Rint1 – RINT1-like protein, Drosophila melanogaster [Q9VS46]

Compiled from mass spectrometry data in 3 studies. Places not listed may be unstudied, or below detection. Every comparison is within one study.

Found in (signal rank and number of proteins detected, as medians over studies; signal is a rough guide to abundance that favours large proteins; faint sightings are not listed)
* prepupa [#3700 of 6900 (1 study)]
* larva [#3200 of 5100 (2 studies, 3000 to 3400)]
* S2R+ cells [#3000 of 4200 (1 study)]